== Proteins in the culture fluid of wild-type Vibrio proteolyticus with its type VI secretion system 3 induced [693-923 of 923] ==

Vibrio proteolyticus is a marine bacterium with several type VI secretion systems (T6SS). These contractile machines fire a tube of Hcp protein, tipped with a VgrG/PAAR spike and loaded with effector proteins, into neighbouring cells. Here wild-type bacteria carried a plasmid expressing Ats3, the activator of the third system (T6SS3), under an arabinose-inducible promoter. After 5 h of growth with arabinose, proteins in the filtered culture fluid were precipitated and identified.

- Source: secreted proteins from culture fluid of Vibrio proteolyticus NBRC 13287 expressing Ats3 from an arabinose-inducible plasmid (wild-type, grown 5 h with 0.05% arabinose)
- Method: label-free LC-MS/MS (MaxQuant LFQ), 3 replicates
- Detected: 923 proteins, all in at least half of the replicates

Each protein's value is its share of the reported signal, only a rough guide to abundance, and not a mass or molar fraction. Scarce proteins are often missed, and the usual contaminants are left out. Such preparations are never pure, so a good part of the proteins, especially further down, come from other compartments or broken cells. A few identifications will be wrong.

Rank	Gene name	Name	Share (ppm)	Seen in
693	mpl	UDP-N-acetylmuramate--L-alanyl-gamma-D-glutamyl-meso-2,6-diaminoheptandioate ligase	73	3/3
694	VPR01S_08_01450	Peptidase M3 family protein	72	3/3
695	sdhA	Succinate dehydrogenase flavoprotein subunit	72	3/3
696	VPR01S_03_02840	Flagellin	72	3/3
697	cdd	Cytidine deaminase	72	3/3
698	VPR01S_01_02590	DUF1840 domain-containing protein	71	3/3
699	VPR01S_10_00940	Chemotaxis protein	70	2/3
700	ahpC	Alkyl hydroperoxide reductase C	70	2/3
701	VPR01S_05_00500	Putative aminotransferase	70	3/3
702	leuB	3-isopropylmalate dehydrogenase	70	3/3
703	trpA	Tryptophan synthase alpha chain	70	3/3
704	luxS	S-ribosylhomocysteine lyase	70	3/3
705	VPR01S_07_01160	Peptidase M48 family protein	69	3/3
706	VPR01S_11_01260	Uncharacterized protein	69	3/3
707	ihfA	Integration host factor subunit alpha	69	3/3
708	VPR01S_03_00580	UPF0434 protein VPR01S_03_00580	69	3/3
709	hldE	Bifunctional protein HldE	69	3/3
710	uvrY	Two-component response regulator UvrY	69	3/3
711	VPR01S_12_00490	Uncharacterized protein	68	3/3
712	VPR01S_07_00750	Putative iron-containing alcohol dehydrogenase	68	3/3
713	nadB	L-aspartate oxidase	68	3/3
714	ldhA	D-lactate dehydrogenase	68	3/3
715	cyaY	Iron-sulfur cluster assembly protein CyaY	68	3/3
716	xthA	Exodeoxyribonuclease III	68	3/3
717	rlmM	Ribosomal RNA large subunit methyltransferase M	67	3/3
718	truA	tRNA pseudouridine synthase A	67	3/3
719	ansA	Asparaginase	67	3/3
720	VPR01S_06_00190	Type VI secretion system family protein	66	3/3
721	metK	S-adenosylmethionine synthase	66	3/3
722	VPR01S_02_01160	YfcL protein	66	3/3
723	cpdA	3,5-cyclic adenosine monophosphate phosphodiesterase CpdA	66	3/3
724	cheA	Phosphorelay protein LuxU	66	3/3
725	malP	Alpha-1,4 glucan phosphorylase	65	3/3
726	iscR	Transcriptional regulator IscR	64	2/3
727	cysI	Sulfite reductase	64	3/3
728	VPR01S_06_00650	Putative acetoacetyl-CoA synthetase	64	3/3
729	queD	6-carboxy-5,6,7,8-tetrahydropterin synthase	64	3/3
730	recA	Protein RecA	64	3/3
731	flgF	Flagellar basal body protein	63	3/3
732	nagB	Glucosamine-6-phosphate deaminase	62	3/3
733	VPR01S_08_00480	Alpha-acetolactate decarboxylase	62	3/3
734	aceA	Isocitrate lyase	62	3/3
735	VPR01S_23_00370	META domain-containing protein	62	3/3
736	pmbA	PmbA protein	62	3/3
737	gpsA	Glycerol-3-phosphate dehydrogenase	62	3/3
738	mgsA	Methylglyoxal synthase	61	3/3
739	frdB	Fumarate reductase iron-sulfur subunit	61	3/3
740	argR	Arginine repressor	60	3/3
741	proC	Pyrroline-5-carboxylate reductase	60	2/3
742	VPR01S_08_00280	Pas_Saposin domain-containing protein	59	3/3
743	hag	Flagellin	59	3/3
744	flgC	Flagellar basal-body rod protein FlgC	58	3/3
745	VPR01S_07_00600	UPF0502 protein VPR01S_07_00600	58	3/3
746	VPR01S_02_01130	GTP cyclohydrolase 1 type 2 homolog	57	3/3
747	VPR01S_08_01060	Serine protease	57	3/3
748	rsmA	Ribosomal RNA small subunit methyltransferase A	57	3/3
749	ilvA	L-threonine dehydratase	57	3/3
750	VPR01S_22_00080	DNA topoisomerase type IA zn finger domain-containing protein	56	3/3
751	VPR01S_01_01620	PLAT domain-containing protein	56	3/3
752	moaD	Molybdopterin synthase sulfur carrier subunit	56	3/3
753	metC	Cystathionine beta-lyase MetC	56	3/3
754	menD	2-succinyl-5-enolpyruvyl-6-hydroxy-3-cyclohexene-1-carboxylate synthase	56	3/3
755	mlaC	Phospholipid-binding periplasmic protein MlaC	56	3/3
756	VPR01S_04_02750	Retropepsin-like aspartic endopeptidase domain-containing protein	55	3/3
757	ppaC	Inorganic diphosphatase	55	3/3
758	lepA	Elongation factor 4	55	3/3
759	hemF	Oxygen-dependent coproporphyrinogen-III oxidase	55	3/3
760	VPR01S_05_02010	Putative AraC family transcriptional regulator	55	3/3
761	thyA	Thymidylate synthase	55	3/3
762	pth	Peptidyl-tRNA hydrolase	55	3/3
763	VPR01S_27_00140	Putative cytochrome c4	54	3/3
764	VPR01S_10_00170	Putative chemotaxis protein	54	3/3
765	VPR01S_06_00050	Uncharacterized protein	54	3/3
766	metY	O-acetylhomoserine sulfhydrylase	53	3/3
767	clpA	ATP-dependent Clp protease ATP-binding subunit ClpA	53	3/3
768	hisC	Histidinol-phosphate aminotransferase	53	3/3
769	VPR01S_31_00130	CheX domain-containing protein	52	2/3
770	rnc	Ribonuclease 3	51	3/3
771	kdsB	3-deoxy-manno-octulosonate cytidylyltransferase	51	3/3
772	VPR01S_10_01360	CBS domain-containing protein	51	3/3
773	VPR01S_02_01690	Putative NAD(P)H nitroreductase	51	3/3
774	VPR01S_05_01480	Putative TetR family transcriptional regulator	51	3/3
775	dusA	tRNA-dihydrouridine(20/20a) synthase	51	3/3
776	truD	tRNA pseudouridine synthase D	51	3/3
777	dsbC	Thiol:disulfide interchange protein	49	3/3
778	VPR01S_19_00480	Putative chromosome partitioning protein ParA	49	2/3
779	ilvI	Acetolactate synthase	49	3/3
780	VPR01S_09_00480	Putative transcriptional regulator	49	2/3
781	VPR01S_08_00350	DUF4242 domain-containing protein	48	3/3
782	VPR01S_28_00050	BON domain-containing protein	48	3/3
783	dnaJ	Chaperone protein DnaJ	48	3/3
784	VPR01S_05_00290	Microbial collagenase	48	3/3
785	gloB	Hydroxyacylglutathione hydrolase	48	3/3
786	serB	Phosphoserine phosphatase	47	3/3
787	cheR	Protein-glutamate O-methyltransferase	47	3/3
788	trxC	Thioredoxin 2	46	3/3
789	nagC	Nag operon transcriptional repressor	46	3/3
790	ompR	Osmolarity two-component response regulator OmpR	46	3/3
791	VPR01S_19_00370	Putative ribosome-associated protein	46	3/3
792	VPR01S_18_00010	Uncharacterized protein	44	3/3
793	VPR01S_03_02530	Lipoprotein	44	3/3
794	orn	Oligoribonuclease	44	3/3
795	VPR01S_19_01000	Putative oxidoreductase	43	3/3
796	VPR01S_26_00060	Peptidyl-prolyl cis-trans isomerase	43	3/3
797	fadB	Fatty acid oxidation complex subunit alpha	43	2/3
798	purK	N5-carboxyaminoimidazole ribonucleotide synthase	43	3/3
799	modA	Molybdate ABC transporter substrate-binding protein	43	3/3
800	VPR01S_27_00190	Putative deoxyribonuclease	42	3/3
801	dacB	D-alanyl-D-alanine carboxypeptidase DacB	42	3/3
802	flgA	Flagella basal body P-ring formation protein FlgA	42	3/3
803	VPR01S_06_00470	VOC domain-containing protein	42	3/3
804	ribA	GTP cyclohydrolase-2	42	2/3
805	VPR01S_07_01040	Phage tail protein	41	2/3
806	VPR01S_01_03400	P/Homo B domain-containing protein	41	3/3
807	apaG	Protein ApaG	41	3/3
808	bamB	Outer membrane protein assembly factor BamB	41	3/3
809	VPR01S_08_01100	Putative ABC transporter substrate-binding protein	41	3/3
810	rdgC	Recombination-associated protein RdgC	41	3/3
811	nagZ	Beta-hexosaminidase	41	3/3
812	syd	Protein Syd	40	3/3
813	csiD	CsiD protein	40	2/3
814	rsgA	Small ribosomal subunit biogenesis GTPase RsgA	40	3/3
815	mltC	Membrane-bound lytic murein transglycosylase C	40	3/3
816	prpE	Propionyl-CoA synthetase	40	3/3
817	accD	Acetyl-coenzyme A carboxylase carboxyl transferase subunit beta	40	3/3
818	VPR01S_29_00240	N-acetylmuramoyl-L-alanine amidase	39	3/3
819	ppnP	Pyrimidine/purine nucleoside phosphorylase	39	3/3
820	VPR01S_07_01070	SPOR domain-containing protein	39	3/3
821	slt	Soluble lytic murein transglycosylase	39	3/3
822	VPR01S_35_00090	Uncharacterized protein	39	3/3
823	VPR01S_12_01460	Ysc84 actin-binding domain-containing protein	39	3/3
824	VPR01S_03_01160	Lipo-like protein	39	2/3
825	liuA	Isovaleryl-CoA dehydrogenase LiuA	39	3/3
826	VPR01S_06_01430	tRNA_edit domain-containing protein	38	3/3
827	VPR01S_25_00660	Uncharacterized protein	38	2/3
828	rihA	Pyrimidine-specific ribonucleoside hydrolase RihA	38	3/3
829	VPR01S_08_01070	Putative acetyltransferase	38	3/3
830	VPR01S_02_02190	Putative ABC transporter substrate-binding protein	38	3/3
831	VPR01S_08_01500	SAM-dependent methyltransferase	38	3/3
832	VPR01S_07_01670	Endonuclease/exonuclease/phosphatase domain-containing protein	37	3/3
833	folE	GTP cyclohydrolase 1	37	3/3
834	VPR01S_06_00550	YjgF_endoribonc domain-containing protein	37	3/3
835	murF	UDP-N-acetylmuramoyl-tripeptide--D-alanyl-D-alanine ligase	37	3/3
836	VPR01S_07_01530	Isopentenyl-diphosphate delta-isomerase	37	3/3
837	VPR01S_03_00560	SpoVR family protein	37	3/3
838	VPR01S_11_00220	Peptidase C39-like domain-containing protein	36	2/3
839	thrB	Homoserine kinase	36	3/3
840	prfC	Peptide chain release factor 3	36	3/3
841	VPR01S_07_00250	Transporter	36	2/3
842	aroG	Phospho-2-dehydro-3-deoxyheptonate aldolase	35	3/3
843	VPR01S_30_00280	SPOR domain-containing protein	35	3/3
844	VPR01S_25_00530	Recombinase zinc beta ribbon domain-containing protein	35	3/3
845	VPR01S_23_00210	Extracytoplasmic solute receptor protein	35	3/3
846	VPR01S_30_00270	Uncharacterized protein	34	3/3
847	hutI	Imidazolonepropionase	34	2/3
848	VPR01S_09_01750	Peptidase M16 family protein	34	3/3
849	VPR01S_01_01610	Lcl C-terminal domain-containing protein	34	2/3
850	ubiG	Ubiquinone biosynthesis O-methyltransferase	34	3/3
851	VPR01S_01_01630	P/Homo B domain-containing protein	33	3/3
852	lptD	LPS-assembly protein LptD	33	3/3
853	petA	Ubiquinol-cytochrome c reductase iron-sulfur subunit	33	2/3
854	VPR01S_15_00580	DUF945 domain-containing protein	33	3/3
855	rbgA	Ribosome biogenesis GTPase A	32	3/3
856	VPR01S_04_02760	S1 motif domain-containing protein	32	3/3
857	gspD	Type II secretion system protein D	32	2/3
858	purU	Formyltetrahydrofolate deformylase	31	3/3
859	VPR01S_01_04220	YrdC-like domain-containing protein	31	2/3
860	serA	D-3-phosphoglycerate dehydrogenase	31	3/3
861	VPR01S_01_00170	S1 motif domain-containing protein	31	2/3
862	nfsA	Nitroreductase NfnA	31	2/3
863	VPR01S_05_02580	DUF2059 domain-containing protein	30	3/3
864	rnt	Ribonuclease T	30	3/3
865	pdhC	Dihydrolipoamide acetyltransferase component of pyruvate dehydrogenase complex	30	3/3
866	VPR01S_02_01700	Putative LysR family transcriptional regulator	29	3/3
867	VPR01S_01_00540	DUF2987 domain-containing protein	29	2/3
868	VPR01S_01_02730	DSBA domain-containing protein	29	2/3
869	VPR01S_12_01020	Peptidase_M15_4 domain-containing protein	29	3/3
870	VPR01S_06_01260	DUF3859 domain-containing protein	28	3/3
871	VPR01S_08_01880	Type VI secretion system family protein	28	3/3
872	ilvH	Acetolactate synthase small subunit	28	2/3
873	VPR01S_01_02270	Putative aminotransferase	27	3/3
874	thrA	Bifunctional aspartokinase/homoserine dehydrogenase	27	2/3
875	hutG	Formimidoylglutamase	26	2/3
876	VPR01S_01_03370	3-methyladenine-DNA glycosylase I	26	3/3
877	ppc	Phosphoenolpyruvate carboxylase	26	3/3
878	VPR01S_25_00170	EVE domain-containing protein	26	3/3
879	ispB	Octaprenyl-diphosphate synthase	26	2/3
880	gabD	Succinate-semialdehyde dehydrogenase	25	3/3
881	betB	Betaine aldehyde dehydrogenase	25	2/3
882	VPR01S_11_01840	Putative ferric siderophore receptor	24	3/3
883	VPR01S_02_01390	Protease 3	24	2/3
884	VPR01S_22_00010	Gamma carbonic anhydrase family protein	23	2/3
885	VPR01S_02_02280	Microbial collagenase	23	2/3
886	VPR01S_01_03850	HD domain-containing protein	22	3/3
887	VPR01S_03_03070	Cys-tRNA(Pro)/Cys-tRNA(Cys) deacylase	22	2/3
888	hisI	Histidine biosynthesis bifunctional protein HisIE	22	3/3
889	VPR01S_03_01940	Putative chemotaxis protein	22	3/3
890	VPR01S_14_00100	HNH domain-containing protein	22	3/3
891	hrpA	ATP-dependent RNA helicase HrpA	21	3/3
892	proA	Gamma-glutamyl phosphate reductase	21	2/3
893	rhlE	ATP-dependent RNA helicase RhlE	20	2/3
894	fadR	Fatty acid metabolism regulator protein	20	2/3
895	gltD	Glutamate synthase small chain	20	2/3
896	VPR01S_08_02030	Putative phosphatase	20	2/3
897	VPR01S_04_00090	Putative pre-16S rRNA nuclease	20	3/3
898	proB	Glutamate 5-kinase	19	3/3
899	folB	7,8-dihydroneopterin aldolase	19	2/3
900	VPR01S_01_00810	Uncharacterized protein	19	2/3
901	VPR01S_02_02380	Poly(ethylene terephthalate) hydrolase	18	2/3
902	rlmB	23S rRNA (guanosine-2-O-)-methyltransferase RlmB	18	2/3
903	VPR01S_01_04430	Putative acyl-CoA thioester hydrolase	18	2/3
904	VPR01S_12_00100	Putative oxidoreductase	18	2/3
905	VPR01S_15_00400	S-formylglutathione hydrolase	17	2/3
906	ectC	L-ectoine synthase	17	2/3
907	VPR01S_03_02290	UPF0352 protein VPR01S_03_02290	17	2/3
908	VPR01S_25_00750	Putative Xre family DNA-binding protein	17	2/3
909	VPR01S_13_00240	CG2 omega domain protein	17	2/3
910	sseA	3-mercaptopyruvate sulfurtransferase	16	2/3
911	hflX	GTPase HflX	16	2/3
912	VPR01S_01_00750	Putative ABC transporter ATP-binding protein	15	2/3
913	VPR01S_01_04450	Lipoprotein	14	2/3
914	VPR01S_19_00260	Putative oxidoreductase	14	2/3
915	VPR01S_03_02330	Putative oxidoreductase	14	2/3
916	parC	DNA topoisomerase 4 subunit A	14	2/3
917	VPR01S_01_01980	Peptidase M20 family protein	12	3/3
918	folP	Dihydropteroate synthase	12	2/3
919	aroE	Shikimate dehydrogenase (NADP(+))	12	2/3
920	VPR01S_32_00060	GFO_IDH_MocA domain-containing protein	11	2/3
921	mepA	Penicillin-insensitive murein endopeptidase	10	2/3
922	coaE	Dephospho-CoA kinase	10	2/3
923	VPR01S_19_00490	ParB domain-containing protein	4.5	2/3